## Actin-related protein 2/3 complex subunit 3 (arc3), Schizosaccharomyces pombe

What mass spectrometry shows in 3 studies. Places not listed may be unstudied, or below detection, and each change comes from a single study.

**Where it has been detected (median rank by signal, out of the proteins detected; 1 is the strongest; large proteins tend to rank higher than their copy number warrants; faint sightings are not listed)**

cultured cells; rank 1000 of 1800 (2 studies, 640 to 1400)

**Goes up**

Schizosaccharomyces pombe whole-cell lysates | phosphate-free medium for 8 h vs before starvation | 2.1×
Schizosaccharomyces pombe whole-cell lysates | phosphate-free medium for 12 h vs before starvation | 2.2×
Schizosaccharomyces pombe whole-cell lysates | phosphate-free medium for 24 h vs before starvation | 2.5×